# MBP (Myelin basic protein) in Macaca mulatta

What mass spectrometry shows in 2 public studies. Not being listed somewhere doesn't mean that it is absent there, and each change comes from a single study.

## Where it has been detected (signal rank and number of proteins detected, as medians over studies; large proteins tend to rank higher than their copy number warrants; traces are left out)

  hypothalamus; no. 3 of 6100 (1 study)
  dorsolateral prefrontal cortex; no. 2 of 1100 (1 study)
  hippocampus; no. 8 of 5800 (1 study)
  supramarginal gyrus; no. 9 of 6200 (1 study)
  primary visual cortex; no. 4 of 1200 (1 study)
  superior temporal gyrus; no. 12 of 6000 (1 study)
  frontal pole; no. 13 of 6000 (1 study)
  entorhinal cortex; no. 14 of 1300 (1 study)
  facial skin; no. 790 of 3400 (1 study)
  skeletal muscle; no. 820 of 2000 (1 study)
  skin of back; no. 1500 of 5300 (1 study)
  femoral artery; no. 1900 of 3500 (1 study)
  spleen; no. 3100 of 6400 (1 study)
  pituitary gland; no. 3500 of 7200 (1 study)
  thyroid gland; no. 3300 of 5000 (1 study)
  thymus; no. 4300 of 6800 (1 study)
  adrenal gland; no. 4500 of 7100 (1 study)